== Whole-cell proteome of Zymomonas mobilis ZM4 exposed to 0.1 M isobutanol ==

Isobutanol is a candidate advanced biofuel that is more hydrophobic, and more toxic to microbes, than ethanol. Zymomonas mobilis ZM4, an ethanologenic bacterium being engineered for biofuel production, was grown anaerobically in glucose minimal medium containing 0.1 M isobutanol or in the same medium without it. Proteins from whole cells harvested at mid-exponential growth were compared by label-free shotgun proteomics.

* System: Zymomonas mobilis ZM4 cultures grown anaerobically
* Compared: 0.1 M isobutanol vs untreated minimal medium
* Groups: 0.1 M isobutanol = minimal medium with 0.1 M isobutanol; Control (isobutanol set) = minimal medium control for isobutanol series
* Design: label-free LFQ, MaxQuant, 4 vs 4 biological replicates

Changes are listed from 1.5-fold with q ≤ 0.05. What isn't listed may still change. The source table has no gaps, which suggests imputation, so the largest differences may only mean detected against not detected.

Of 1432 proteins tested, 130 were higher and 80 lower in “0.1 M isobutanol” than in “Control (isobutanol set)”.

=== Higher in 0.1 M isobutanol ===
* NAD-dependent epimerase/dehydratase (ZMO0101); 38×, 4/4 agree
* Sulfur globule protein (ZMO1920); 8.1×, 4/4 agree
* Efflux pump membrane transporter (ZMO0283); 6.6×, 4/4 agree
* RND efflux system, outer membrane lipoprotein, NodT family (ZMO0285); 6.5×, 4/4 agree
* Efflux transporter, RND family, MFP subunit (ZMO0282); 6.2×, 4/4 agree
* Mannitol dehydrogenase domain protein (ZMO1449); 5.9×, 4/4 agree
* ZMOp218; 4.3×, 4/4 agree
* Transglycosylase domain protein (ZMO1470); 3.8×, 4/4 agree
* Heat shock protein Hsp20 (ZMO0989); 3.4×, 4/4 agree
* Transcriptional regulator, TetR family (ZMO1547); 3.3×, 4/4 agree
* Transcriptional regulator, LysR family (ZMO1857); 3.2×, 4/4 agree
* Thioredoxin domain protein (ZMO1705); 3.1×, 4/4 agree
* Carbohydrate-selective porin OprB (ZMO1859); 3×, 4/4 agree
* DUF445 domain-containing protein (ZMO0290); 2.9×, 4/4 agree
* Fatty acid hydroxylase (ZMO1399); 2.9×, 4/4 agree
* UvrABC system protein C (uvrC); 2.9×, 4/4 agree
* SnoaL (ZMO0174); 2.7×, 4/4 agree
* ZMOp108; 2.6×, 4/4 agree
* Short-chain dehydrogenase/reductase SDR (ZMO1576); 2.6×, 4/4 agree
* Biotin carboxyl carrier protein of acetyl-CoA carboxylase (ZMO0736); 2.5×, 4/4 agree
* Antibiotic biosynthesis monooxygenase (ZMO1581); 2.5×, 4/4 agree
* ZMO1424; 2.5×, 4/4 agree
* Carboxymethylenebutenolidase (ZMO1992); 2.4×, 4/4 agree
* Uncharacterized protein (ZMO1373); 2.4×, 4/4 agree
* UvrABC system protein A (uvrA); 2.4×, 4/4 agree
* Dihydrodipicolinate synthetase (ZMO1853); 2.4×, 4/4 agree
* ABC transporter related protein (ZMO0800); 2.3×, 4/4 agree
* Secretion protein HlyD family protein (ZMO0801); 2.3×, 4/4 agree
* Deoxyguanosinetriphosphate triphosphohydrolase (ZMO1485); 2.3×, 4/4 agree
* RND efflux system, outer membrane lipoprotein, NodT family (ZMO0798); 2.2×, 4/4 agree
* Glyoxalase/bleomycin resistance protein/dioxygenase (ZMO1721); 2.1×, 4/4 agree
* RNA polymerase sigma factor RpoH (rpoH); 2.1×, 4/4 agree
* Arginase/agmatinase/formiminoglutamase (ZMO0432); 2.1×, 4/4 agree
* FAD:protein FMN transferase (ZMO1842); 2.1×, 4/4 agree
* Phage shock protein A, PspA (ZMO1063); 2×, 4/4 agree
* ZMO2041; 2×, 4/4 agree
* Glucose-6-phosphate isomerase (pgi); 2×, 4/4 agree
* Fructokinase (frk); 2×, 4/4 agree
* 5-formyltetrahydrofolate cyclo-ligase (ZMO0215); 2×, 4/4 agree
* ZMO0632; 2×, 4/4 agree
* Toxic anion resistance family protein (ZMO1385); 1.9×, 4/4 agree
* Uncharacterized protein (ZMO0921); 1.9×, 4/4 agree
* UvrABC system protein B (uvrB); 1.9×, 4/4 agree
* Heat shock protein HslVU, ATPase subunit HslU (ZMO0247); 1.9×, 4/4 agree
* Alcohol dehydrogenase GroES domain protein (ZMO1993); 1.9×, 4/4 agree
* Glycerate kinase (ZMO0059); 1.9×, 4/4 agree
* Cyclopropane-fatty-acyl-phospholipid synthase (ZMO1033); 1.9×, 4/4 agree
* ATP-dependent protease subunit HslV (hslV); 1.9×, 4/4 agree
* Methyl-accepting chemotaxis sensory transducer (ZMO0085); 1.9×, 4/4 agree
* N-acetyltransferase domain-containing protein (ZMO1400); 1.9×, 4/4 agree
* Superoxide dismutase (ZMO1060); 1.9×, 4/4 agree
* ZMO0038; 1.9×, 4/4 agree
* HAD-superfamily hydrolase, subfamily IA, variant 3 (ZMO0442); 1.9×, 4/4 agree
* Glucose facilitated diffusion protein (glf); 1.8×, 4/4 agree
* RND efflux system, outer membrane lipoprotein, NodT family (ZMO0964); 1.8×, 4/4 agree
* Glutaredoxin (ZMO0753); 1.8×, 4/4 agree
* 2-hydroxyacid dehydrogenase homolog (ddh); 1.8×, 4/4 agree
* NAD(P)H dehydrogenase (quinone) (trpR); 1.8×, 4/4 agree
* Formamidopyrimidine-DNA glycosylase (mutM); 1.8×, 4/4 agree
* DUF2141 domain-containing protein (ZMO1392); 1.8×, 4/4 agree
* ZMOp219; 1.8×, 4/4 agree
* Phosphate-binding protein PstS (ZMO1047); 1.8×, 4/4 agree
* Flagellar motor switch protein FliG (ZMO0635); 1.8×, 4/4 agree
* FAS1-like dehydratase domain-containing protein (ZMO0486); 1.8×, 4/4 agree
* Sulfurtransferase (ZMO0327); 1.8×, 4/4 agree
* Short-chain dehydrogenase/reductase SDR (ZMO0797); 1.8×, 4/4 agree
* Two component transcriptional regulator, winged helix family (ZMO0257); 1.8×, 4/4 agree
* Phage shock protein C, PspC (ZMO1065); 1.7×, 4/4 agree
* Ribonucleoside-diphosphate reductase subunit beta (ZMO0443); 1.7×, 4/4 agree
* Chaperone DnaJ domain protein (ZMO1690); 1.7×, 4/4 agree
* Probable periplasmic serine endoprotease DegP-like (ZMO0234); 1.7×, 4/4 agree
* Uncharacterized protein (ZMO0122); 1.7×, 4/4 agree
* Aldo/keto reductase (ZMO0062); 1.7×, 4/4 agree
* 5-bromo-4-chloroindolyl phosphate hydrolysis protein (ZMO1386); 1.7×, 4/4 agree
* Pyridine nucleotide-disulfide oxidoreductase dimerization region (ZMO1211); 1.7×, 4/4 agree
* HpcH/HpaI aldolase (ZMO0487); 1.7×, 4/4 agree
* Oxidoreductase domain protein (ZMO1844); 1.7×, 4/4 agree
* Phosphoesterase PA-phosphatase related protein (ZMO0513); 1.7×, 4/4 agree
* DUF4230 domain-containing protein (ZMO1872); 1.7×, 4/4 agree
* Heat shock protein DnaJ domain protein (ZMO0336); 1.7×, 4/4 agree
* Glutaredoxin (ZMO1873); 1.7×, 4/4 agree
* BolA family protein (ZMO1874); 1.7×, 4/4 agree
* Oligopeptidase B (ZMO0490); 1.7×, 4/4 agree
* Peptidase S10 serine carboxypeptidase (ZMO1291); 1.6×, 4/4 agree
* Sel1 domain protein repeat-containing protein (ZMO1969); 1.6×, 4/4 agree
* Toluene tolerance family protein (ZMO1612); 1.6×, 4/4 agree
* SnoaL-like domain-containing protein (ZMO0233); 1.6×, 4/4 agree
* YfdX protein (ZMO0694); 1.6×, 4/4 agree
* fructose-bisphosphate aldolase (ZMO0179); 1.6×, 4/4 agree
* TonB-dependent receptor (ZMO1694); 1.6×, 4/4 agree
* NADH:flavin oxidoreductase/NADH oxidase (ZMO1885); 1.6×, 4/4 agree
* ATP-dependent Clp protease proteolytic subunit (clpP); 1.6×, 4/4 agree
* Alkyl hydroperoxide reductase C (ZMO1732); 1.6×, 4/4 agree
* Nucleotide-binding protein ZMO1325 (ZMO1325); 1.6×, 4/4 agree
* Carbohydrate-selective porin OprB (ZMO0847); 1.6×, 4/4 agree
* Co-chaperonin GroES (groES); 1.6×, 4/4 agree
* UTP--glucose-1-phosphate uridylyltransferase (ZMO1767); 1.6×, 4/4 agree
* Chaperone protein DnaK (dnaK); 1.6×, 4/4 agree
* Alcohol dehydrogenase 2 (adhB); 1.6×, 4/4 agree
* Acyl-CoA dehydrogenase domain protein (ZMO0485); 1.6×, 4/4 agree
* ZMOp204; 1.6×, 4/4 agree
* Uncharacterized protein (ZMO1916); 1.6×, 4/4 agree
* Iron-sulfur cluster carrier protein (ZMO0236); 1.6×, 4/4 agree
* Aldose 1-epimerase (ZMO0889); 1.6×, 4/4 agree
* NAD-dependent epimerase/dehydratase (ZMO1374); 1.6×, 4/4 agree
* BolA family protein (ZMO1549); 1.6×, 4/4 agree
* Glutamine--fructose-6-phosphate aminotransferase [isomerizing] (glmS); 1.6×, 4/4 agree
* Peptidase S16 lon domain protein (ZMO1704); 1.6×, 4/4 agree
* Protein GrpE (grpE); 1.6×, 4/4 agree
* Short-chain dehydrogenase/reductase SDR (ZMO0169); 1.6×, 4/4 agree
* OsmC family protein (ZMO0693); 1.6×, 4/4 agree
* UDP-glucose 6-dehydrogenase (ZMO0819); 1.6×, 4/4 agree
* Carbonic anhydrase (ZMO1133); 1.6×, 4/4 agree
* Uncharacterized protein (ZMO0298); 1.6×, 4/4 agree
* Two component transcriptional regulator, winged helix family (ZMO1387); 1.6×, 4/4 agree
* Helix-turn-helix domain-containing protein (ZMO0922); 1.5×, 4/4 agree
* Two component transcriptional regulator, winged helix family (ZMO0478); 1.5×, 4/4 agree
* AMP nucleosidase (ZMO1679); 1.5×, 4/4 agree
* Efflux pump membrane protein (ZMO0965); 1.5×, 4/4 agree
* Glutaredoxin, GrxB family (ZMO0070); 1.5×, 4/4 agree
* Acyl-CoA:diacylglycerol acyltransferase (ZMO1602); 1.5×, 4/4 agree
* Sigma54 specific transcriptional regulator, Fis family (ZMO0631); 1.5×, 4/4 agree
* Molybdopterin binding domain protein (ZMO1350); 1.5×, 4/4 agree
* ZMOp409; 1.5×, 4/4 agree
* UPF0303 protein ZMO1353 (ZMO1353); 1.5×, 4/4 agree
* Zinc-type alcohol dehydrogenase-like protein (ZMO1696); 1.5×, 4/4 agree
* Antibiotic biosynthesis monooxygenase (ZMO1780); 1.5×, 4/4 agree
* Chaperone protein DnaJ (dnaJ); 1.5×, 4/4 agree
* Bifunctional uridylyltransferase/uridylyl-removing enzyme (glnD); 1.5×, 4/4 agree
* ZMOp327; 1.5×, 4/4 agree

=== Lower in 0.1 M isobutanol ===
* Extracellular sucrase (sacC); 40×, 4/4 agree
* TonB-dependent receptor plug (ZMO0561); 7×, 4/4 agree
* Phage major head protein (ZMO0387); 3.8×, 4/4 agree
* ZMOp126; 3.7×, 4/4 agree
* DUF721 domain-containing protein (ZMO1676); 3.6×, 4/4 agree
* Peptidase S74 domain-containing protein (ZMO0399); 3.4×, 4/4 agree
* Levansucrase (sacB); 3.3×, 4/4 agree
* Secreted protein (ZMO1976); 2.8×, 4/4 agree
* Transcriptional regulator, BadM/Rrf2 family (ZMO0116); 2.8×, 4/4 agree
* Thiamine pyrimidine synthase (ZMO1462); 2.6×, 4/4 agree
* TonB-dependent receptor (ZMO1260); 2.4×, 4/4 agree
* Single-stranded-DNA-specific exonuclease RecJ (ZMO1231); 2.3×, 4/4 agree
* Aminoglycoside phosphotransferase (ZMO1461); 2.3×, 4/4 agree
* Extracellular solute-binding protein family 3 (ZMO1261); 2.3×, 4/4 agree
* TonB-dependent siderophore receptor (ZMO0188); 2.2×, 4/4 agree
* Aminotransferase class I and II (ZMO0560); 2.2×, 4/4 agree
* Aliphatic sulfonates import ATP-binding protein SsuB (ssuB); 2.2×, 4/4 agree
* Uncharacterized protein (ZMO1932); 2.1×, 4/4 agree
* Sel1 domain protein repeat-containing protein (ZMO0137); 2.1×, 4/4 agree
* ornithine decarboxylase (ZMO1020); 2.1×, 4/4 agree
* Fusaric acid resistance protein conserved region (ZMO1432); 2.1×, 4/4 agree
* Metal-binding protein (ZMO1265); 2.1×, 4/4 agree
* Pyruvate formate-lyase-activating enzyme (ZMO1569); 2.1×, 4/4 agree
* Exodeoxyribonuclease 7 small subunit (xseB); 2×, 4/4 agree
* Penicillin-binding protein 1A (ZMO0197); 2×, 4/4 agree
* tRNA-dihydrouridine synthase (ZMO1127); 2×, 4/4 agree
* Uncharacterized protein (ZMO0767); 2×, 4/4 agree
* DNA-binding MarR family transcriptional regulator (ZMO1268); 1.9×, 4/4 agree
* TonB-dependent receptor (ZMO1463); 1.9×, 4/4 agree
* Mandelate racemase/muconate lactonizing protein (ZMO1264); 1.9×, 4/4 agree
* Thiamine pyrophosphate protein TPP binding domain protein (ZMO0687); 1.8×, 4/4 agree
* Hopene-associated glycosyltransferase HpnB (ZMO0868); 1.8×, 4/4 agree
* DEAD/DEAH box helicase domain protein (ZMO1417); 1.8×, 4/4 agree
* UDP-N-acetylmuramoylalanine--D-glutamate ligase (murD); 1.8×, 4/4 agree
* Uncharacterized protein (ZMO0695); 1.8×, 4/4 agree
* peptidoglycan lytic exotransglycosylase (ZMO2023); 1.8×, 4/4 agree
* 5-aminolevulinate synthase (ZMO1198); 1.8×, 4/4 agree
* Cytochrome bd ubiquinol oxidase subunit I (ZMO1571); 1.8×, 4/4 agree
* ATPase involved in DNA repair (ZMO1536); 1.8×, 4/4 agree
* DNA mismatch repair protein MutS (mutS); 1.8×, 4/4 agree
* Acid phosphatase (phoC); 1.8×, 4/4 agree
* Squalene--hopene cyclase (shc); 1.8×, 4/4 agree
* ZMOp124; 1.7×, 4/4 agree
* Glucans biosynthesis glucosyltransferase H (ZMO0907); 1.7×, 4/4 agree
* tRNA-2-methylthio-N(6)-dimethylallyladenosine synthase (miaB); 1.7×, 4/4 agree
* Uncharacterized protein (ZMO1026); 1.7×, 4/4 agree
* Flagellar secretion chaperone FliS (ZMO0652); 1.7×, 4/4 agree
* Flagellar basal-body rod protein FlgG (ZMO0609); 1.7×, 4/4 agree
* Ribosomal protein uS12 methylthiotransferase RimO (rimO); 1.7×, 4/4 agree
* ABC transporter related protein (ZMO1355); 1.7×, 4/4 agree
* Aminotransferase class I and II (ZMO0562); 1.7×, 4/4 agree
* Phosphomethylpyrimidine synthase (thiC); 1.7×, 4/4 agree
* Methyltransferase (ZMO1005); 1.6×, 4/4 agree
* TonB-dependent receptor plug (ZMO1986); 1.6×, 4/4 agree
* Peptidoglycan glycosyltransferase (ZMO0825); 1.6×, 4/4 agree
* Mitochondrial processing peptidase-like protein (ZMO1890); 1.6×, 4/4 agree
* Transcriptional regulator, LacI family (ZMO1283); 1.6×, 4/4 agree
* Transporter (ZMO0361); 1.6×, 4/4 agree
* ZMOp129; 1.6×, 4/4 agree
* DUF4167 domain-containing protein (ZMO1511); 1.6×, 4/4 agree
* ZMO1531; 1.6×, 4/4 agree
* Peptidase S15 (ZMO1167); 1.6×, 4/4 agree
* Nitrilase/cyanide hydratase and apolipoprotein N-acyltransferase (ZMO1439); 1.6×, 4/4 agree
* Peptidase M23 (ZMO1403); 1.6×, 4/4 agree
* Glucose--fructose oxidoreductase (gfo); 1.6×, 4/4 agree
* Small ribosomal subunit protein uS15 (rpsO); 1.6×, 4/4 agree
* Ribosome maturation factor RimP (rimP); 1.6×, 4/4 agree
* Lipoprotein (ZMO1892); 1.5×, 4/4 agree
* Flagellar hook-associated protein 1 (ZMO0605); 1.5×, 4/4 agree
* KpsF/GutQ family protein (ZMO1530); 1.5×, 4/4 agree
* Membrane bound FAD containing D-sorbitol dehydrogenase (ZMO0786); 1.5×, 4/4 agree
* Capsule biosynthesis phosphatase (ZMO2017); 1.5×, 4/4 agree
* GCN5-related N-acetyltransferase (ZMO0508); 1.5×, 4/4 agree
* Chromosomal replication initiator protein DnaA (dnaA); 1.5×, 4/4 agree
* Nif-specific regulatory protein (ZMO1816); 1.5×, 4/4 agree
* Flagellar P-ring protein (flgI); 1.5×, 4/4 agree
* TonB-dependent receptor (ZMO0128); 1.5×, 4/4 agree
* 1-deoxy-D-xylulose-5-phosphate synthase 1 (dxs1); 1.5×, 4/4 agree
* Flagellar L-ring protein (flgH); 1.5×, 4/4 agree
* Hopanoid biosynthesis associated radical SAM protein HpnH (ZMO0874); 1.5×, 4/4 agree

Three components of an RND-family efflux system (ZMO0282, ZMO0283, ZMO0285) rise about six-fold, together with the small heat shock protein Hsp20 and all three UvrABC nucleotide excision repair subunits, pointing to a solvent stress response. The extracellular sucrase SacC and levansucrase SacB are strongly decreased.